== Bacillus subtilis ydjO – Uncharacterized protein YdjO ==

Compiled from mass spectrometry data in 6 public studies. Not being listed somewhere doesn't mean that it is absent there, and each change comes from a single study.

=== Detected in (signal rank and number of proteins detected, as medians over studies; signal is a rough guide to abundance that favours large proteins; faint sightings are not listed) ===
- cultured cells; rank 1000 of 1600 (5 studies, 510 to 1200)

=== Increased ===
- 3% ethanol (60 min) vs untreated, in Bacillus subtilis PY79 wild-type cells: 3.2× (n=3)
- 3% ethanol (60 min) vs untreated, in stressosome deletion strain, in Bacillus subtilis PY79 cells with clean deletion of rsbRA-rsbS and all other stressosome components: 8.2× (n=3)
- 3% ethanol (60 min) vs untreated, in rsbRA/rsbS stop-codon strain, in Bacillus subtilis PY79 cells with stop codons in rsbRA and rsbS and deletion of other stressosome components: 8.1× (n=3)

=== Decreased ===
- ymcA deletion vs (p)ppGpp0 parent, late exponential phase, in Bacillus subtilis 168 cells grown in LB: 1.7× (n=4)
- 20 h vs 8 h of biofilm growth, in pellicle biofilm of Bacillus subtilis NCIB 3610: 2.4× (n=3)